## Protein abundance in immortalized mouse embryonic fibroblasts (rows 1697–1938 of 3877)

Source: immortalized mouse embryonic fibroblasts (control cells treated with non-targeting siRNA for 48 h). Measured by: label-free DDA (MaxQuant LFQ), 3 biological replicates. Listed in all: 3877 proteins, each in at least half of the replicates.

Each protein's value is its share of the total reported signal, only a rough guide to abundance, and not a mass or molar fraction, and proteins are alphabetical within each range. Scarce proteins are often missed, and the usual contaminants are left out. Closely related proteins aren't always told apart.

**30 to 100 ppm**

| gene | description |
| --- | --- |
| Abcd3 | ATP-binding cassette sub-family D member 3 |
| Ablim1 | Actin-binding LIM protein 1 |
| Acbd3 | Golgi resident protein GCP60 |
| Acox1 | Peroxisomal acyl-coenzyme A oxidase 1 |
| Acsf2 | Medium-chain acyl-CoA ligase ACSF2, mitochondrial |
| Actbl2 | Beta-actin-like protein 2 |
| Actr1a | Alpha-centractin |
| Adpgk | ADP-dependent glucokinase |
| Alad | Delta-aminolevulinic acid dehydratase |
| Aldh3a2 | Aldehyde dehydrogenase family 3 member A2 |
| Anapc5 | Anaphase-promoting complex subunit 5 |
| Ankrd17 | Ankyrin repeat domain-containing protein 17 |
| Ano6 | Anoctamin-6 |
| Anp32e | Acidic leucine-rich nuclear phosphoprotein 32 family member E |
| Arsb | Arylsulfatase B |
| Atad3a | ATPase family AAA domain-containing protein 3A |
| Atg3 | Ubiquitin-like-conjugating enzyme ATG3 |
| Atl2 | Atlastin-2 |
| Atp2b1 | Plasma membrane calcium-transporting ATPase 1 |
| Atp6v1e1 | V-type proton ATPase subunit E 1 |
| Aurka | Aurora kinase A |
| Bag2 | BAG family molecular chaperone regulator 2 |
| Ccdc6 | Coiled-coil domain-containing protein 6 |
| Ccn1 | CCN family member 1 |
| Ccnb1 | G2/mitotic-specific cyclin-B1 |
| Cd81 | CD81 antigen |
| Cdc16 | Cell division cycle protein 16 homolog |
| Cdk11b | Cyclin-dependent kinase 11B |
| Cgn | Cingulin |
| Cgnl1 | Cingulin-like protein 1 |
| Chaf1b | Chromatin assembly factor 1 subunit B |
| Cit | Citron Rho-interacting kinase |
| Clasp2 | CLIP-associating protein 2 |
| Clpp | ATP-dependent Clp protease proteolytic subunit, mitochondrial |
| Col5a2 | Collagen alpha-2(V) chain |
| Copg2 | Coatomer subunit gamma-2 |
| Cpox | Oxygen-dependent coproporphyrinogen-III oxidase, mitochondrial |
| Cpsf2 | Cleavage and polyadenylation specificity factor subunit 2 |
| Crabp2 | Cellular retinoic acid-binding protein 2 |
| Crnkl1 | Crooked neck-like protein 1 |
| Crtap | Cartilage-associated protein |
| Csrp2 | Cysteine and glycine-rich protein 2 |
| Cstf1 | Cleavage stimulation factor subunit 1 |
| Cul4a | Cullin-4A |
| Cwf19l1 | CWF19-like protein 1 |
| D8Ertd738e | Leydig cell tumor 10 kDa protein homolog |
| Dab2 | Disabled homolog 2 |
| Dag1 | Dystroglycan 1 |
| Dap3 | Small ribosomal subunit protein mS29 |
| Dck | Deoxycytidine kinase |
| Ddx47 | Probable ATP-dependent RNA helicase DDX47 |
| Dhps | Deoxyhypusine synthase |
| Diaph3 | Protein diaphanous homolog 3 |
| Dlgap5 | Disks large-associated protein 5 |
| Dnajc10 | DnaJ homolog subfamily C member 10 |
| Dock11 | Dedicator of cytokinesis protein 11 |
| Dpp9 | Dipeptidyl peptidase 9 |
| Drap1 | Dr1-associated corepressor |
| Eif2b1 | Translation initiation factor eIF2B subunit alpha |
| Eif2b5 | Translation initiation factor eIF2B subunit epsilon |
| Elp3 | Elongator complex protein 3 |
| Elp4 | Elongator complex protein 4 |
| Emc2 | ER membrane protein complex subunit 2 |
| Emc8 | ER membrane protein complex subunit 8 |
| Enah | Protein enabled homolog |
| Erlin1 | Erlin-1 |
| Erlin2 | Erlin-2 |
| Ethe1 | Persulfide dioxygenase ETHE1, mitochondrial |
| Exoc4 | Exocyst complex component 4 |
| Exosc4 | Exosome complex component RRP41 |
| Faf1 | FAS-associated factor 1 |
| Fam107b | Protein FAM107B |
| Far1 | Fatty acyl-CoA reductase 1 |
| Fbln2 | Fibulin-2 |
| Fip1l1 | Pre-mRNA 3'-end-processing factor FIP1 |
| Fis1 | Mitochondrial fission 1 protein |
| Fkbp8 | Peptidyl-prolyl cis-trans isomerase FKBP8 |
| Flot1 | Flotillin-1 |
| Flot2 | Flotillin-2 |
| Fstl1 | Follistatin-related protein 1 |
| Gak | Cyclin-G-associated kinase |
| Gba1 | Lysosomal acid glucosylceramidase |
| Gcat | 2-amino-3-ketobutyrate coenzyme A ligase, mitochondrial |
| Gid8 | Glucose-induced degradation protein 8 homolog |
| Glipr2 | Golgi-associated plant pathogenesis-related protein 1 |
| Gorasp2 | Golgi reassembly-stacking protein 2 |
| Grsf1 | G-rich sequence factor 1 |
| Gsk3b | Glycogen synthase kinase-3 beta |
| Gstm5 | Glutathione S-transferase Mu 5 |
| Gulp1 | PTB domain-containing engulfment adapter protein 1 |
| Gys1 | Glycogen [starch] synthase, muscle |
| H1-0 | Histone H1.0 |
| H1-2 | Histone H1.2 |
| Hadh | Hydroxyacyl-coenzyme A dehydrogenase, mitochondrial |
| Hdac6 | Protein deacetylase HDAC6 |
| Hp1bp3 | Heterochromatin protein 1-binding protein 3 |
| Hpcal1 | Hippocalcin-like protein 1 |
| Hsdl2 | Hydroxysteroid dehydrogenase-like protein 2 |
| Ifi204 | Interferon-activable protein 204 |
| Isg15 | Ubiquitin-like protein ISG15 |
| Kdm1a | Lysine-specific histone demethylase 1A |
| Kif23 | Kinesin-like protein KIF23 |
| Kifbp | KIF-binding protein |
| Kifc1 | Kinesin-like protein KIFC1 |
| Klhdc4 | Kelch domain-containing protein 4 |
| Kntc1 | Kinetochore-associated protein 1 |
| Lactb2 | Endoribonuclease LACTB2 |
| Lamtor5 | Ragulator complex protein LAMTOR5 |
| Lgals9 | Galectin-9 |
| Lin7c | Protein lin-7 homolog C |
| Lrrfip2 | Leucine-rich repeat flightless-interacting protein 2 |
| Lsm14a | Protein LSM14 homolog A |
| Ltv1 | Protein LTV1 homolog |
| Luzp1 | Leucine zipper protein 1 |
| Mad1l1 | Mitotic spindle assembly checkpoint protein MAD1 |
| Maoa | Amine oxidase [flavin-containing] A |
| Map1lc3b | Microtubule-associated protein 1 light chain 3 beta |
| Map2k4 | Dual specificity mitogen-activated protein kinase kinase 4 |
| Map3k20 | Mitogen-activated protein kinase kinase kinase 20 |
| Map7d1 | MAP7 domain-containing protein 1 |
| Mcmbp | Mini-chromosome maintenance complex-binding protein |
| Mesd | LRP chaperone MESD |
| Minpp1 | Multiple inositol polyphosphate phosphatase 1 |
| Mki67 | Proliferation marker protein Ki-67 |
| Mogs | Mannosyl-oligosaccharide glucosidase |
| Mospd2 | Motile sperm domain-containing protein 2 |
| Mrc2 | C-type mannose receptor 2 |
| Mre11 | Double-strand break repair protein MRE11 |
| Msrb3 | Methionine-R-sulfoxide reductase B3, mitochondrial |
| Mtch2 | Mitochondrial carrier homolog 2 |
| Mvd | Diphosphomevalonate decarboxylase |
| Mvk | Mevalonate kinase |
| Ndrg3 | Protein NDRG3 |
| Ndufa4 | Cytochrome c oxidase subunit NDUFA4 |
| Ndufa8 | NADH dehydrogenase [ubiquinone] 1 alpha subcomplex subunit 8 |
| Nek7 | Serine/threonine-protein kinase Nek7 |
| Nfic | Nuclear factor 1 C-type |
| Nif3l1 | NIF3-like protein 1 |
| Nmral1 | NmrA-like family domain-containing protein 1 |
| Nob1 | RNA-binding protein NOB1 |
| Noc2l | Nucleolar complex protein 2 homolog |
| Noc4l | Nucleolar complex protein 4 homolog |
| Nop10 | H/ACA ribonucleoprotein complex subunit 3 |
| Nop9 | Nucleolar protein 9 |
| Npm3 | Nucleoplasmin-3 |
| Nudcd2 | NudC domain-containing protein 2 |
| Nup188 | Nucleoporin NUP188 |
| Nvl | Nuclear valosin-containing protein-like |
| Oxsr1 | Serine/threonine-protein kinase OSR1 |
| P10404 | MLV-related proviral Env polyprotein |
| Paat | ATPase PAAT |
| Pabpn1 | Polyadenylate-binding protein 2 |
| Pc | Pyruvate carboxylase, mitochondrial |
| Pcnt | Pericentrin |
| Phf5a | PHD finger-like domain-containing protein 5A |
| Phpt1 | 14 kDa phosphohistidine phosphatase |
| Pklr | Pyruvate kinase PKLR |
| Plod2 | Procollagen-lysine,2-oxoglutarate 5-dioxygenase 2 |
| Plpbp | Pyridoxal phosphate homeostasis protein |
| Pmpca | Mitochondrial-processing peptidase subunit alpha |
| Pmpcb | Mitochondrial-processing peptidase subunit beta |
| Polr1a | DNA-directed RNA polymerase I subunit RPA1 |
| Polr2e | DNA-directed RNA polymerases I, II, and III subunit RPABC1 |
| Ppif | Peptidyl-prolyl cis-trans isomerase F, mitochondrial |
| Ppme1 | Protein phosphatase methylesterase 1 |
| Ppp1r10 | Serine/threonine-protein phosphatase 1 regulatory subunit 10 |
| Prpf31 | U4/U6 small nuclear ribonucleoprotein Prp31 |
| Prpf38a | Pre-mRNA-splicing factor 38A |
| Prpsap2 | Phosphoribosyl pyrophosphate synthase-associated protein 2 |
| Ptbp3 | Polypyrimidine tract-binding protein 3 |
| Ptk2 | Focal adhesion kinase 1 |
| Ptms | Parathymosin |
| Ptpa | Serine/threonine-protein phosphatase 2A activator |
| Pum1 | Pumilio homolog 1 |
| Rad21 | Double-strand-break repair protein rad21 homolog |
| Ralb | Ras-related protein Ral-B |
| Rbm15 | RNA-binding protein 15 |
| Rbm19 | Probable RNA-binding protein 19 |
| Rbm27 | RNA-binding protein 27 |
| Rbm28 | RNA-binding protein 28 |
| Rexo4 | RNA exonuclease 4 |
| Rnmt | mRNA cap guanine-N(7) methyltransferase |
| Rnpep | Aminopeptidase B |
| Rock2 | Rho-associated protein kinase 2 |
| Rprd1b | Regulation of nuclear pre-mRNA domain-containing protein 1B |
| Rraga | Ras-related GTP-binding protein A |
| Rwdd1 | RWD domain-containing protein 1 |
| Sap18 | Histone deacetylase complex subunit SAP18 |
| Scamp3 | Secretory carrier-associated membrane protein 3 |
| Scp2 | Sterol carrier protein 2 |
| Sec22b | Vesicle-trafficking protein SEC22b |
| Sephs1 | Selenide, water dikinase 1 |
| Septin10 | Septin-10 |
| Sh3bgrl3 | SH3 domain-binding glutamic acid-rich-like protein 3 |
| Sh3glb2 | Endophilin-B2 |
| Slc7a1 | High affinity cationic amino acid transporter 1 |
| Slc7a5 | Large neutral amino acids transporter small subunit 1 |
| Smarcd2 | SWI/SNF-related matrix-associated actin-dependent regulator of chromatin subfamily D member 2 |
| Sorbs3 | Vinexin |
| Spag7 | Sperm-associated antigen 7 |
| Spats2 | Spermatogenesis-associated serine-rich protein 2 |
| Srp9 | Signal recognition particle 9 kDa protein |
| Ssr3 | Translocon-associated protein subunit gamma |
| Stam2 | Signal transducing adapter molecule 2 |
| Stk24 | Serine/threonine-protein kinase 24 |
| Stoml2 | Stomatin-like protein 2, mitochondrial |
| Stxbp1 | Syntaxin-binding protein 1 |
| Swi5 | DNA repair protein SWI5 homolog |
| Tacc3 | Transforming acidic coiled-coil-containing protein 3 |
| Taok1 | Serine/threonine-protein kinase TAO1 |
| Tfam | Transcription factor A, mitochondrial |
| Tgm2 | Protein-glutamine gamma-glutamyltransferase 2 |
| Thada | tRNA (32-2'-O)-methyltransferase regulator THADA |
| Thoc3 | THO complex subunit 3 |
| Thumpd3 | tRNA (guanine(6)-N(2))-methyltransferase THUMP3 |
| Tm9sf2 | Transmembrane 9 superfamily member 2 |
| Tmem263 | Transmembrane protein 263 |
| Tmx3 | Protein disulfide-isomerase TMX3 |
| Tomm34 | Mitochondrial import receptor subunit TOM34 |
| Tpp1 | Tripeptidyl-peptidase 1 |
| Tsfm | Elongation factor Ts, mitochondrial |
| Tsg101 | Tumor susceptibility gene 101 protein |
| Ttc27 | Tetratricopeptide repeat protein 27 |
| Twf2 | Twinfilin-2 |
| Uqcr10 | Cytochrome b-c1 complex subunit 9 |
| Uqcrq | Cytochrome b-c1 complex subunit 8 |
| Urb1 | Nucleolar pre-ribosomal-associated protein 1 |
| Utp18 | U3 small nucleolar RNA-associated protein 18 homolog |
| Utp3 | Something about silencing protein 10 |
| Vps28 | Vacuolar protein sorting-associated protein 28 homolog |
| Vrk1 | Serine/threonine-protein kinase VRK1 |
| Washc2 | WASH complex subunit 2 |
| Wbp2 | WW domain-binding protein 2 |
| Wdr26 | WD repeat-containing protein 26 |
| Wnk1 | Serine/threonine-protein kinase WNK1 |
| Xpo4 | Exportin-4 |
| Xpo7 | Exportin-7 |
| Zc3h14 | Zinc finger CCCH domain-containing protein 14 |
| Zcchc8 | Zinc finger CCHC domain-containing protein 8 |
| Zfr | Zinc finger RNA-binding protein |
| Znf638 | Zinc finger protein 638 |
| Zwint | Outer kinetochore KNL1 complex subunit ZWINT |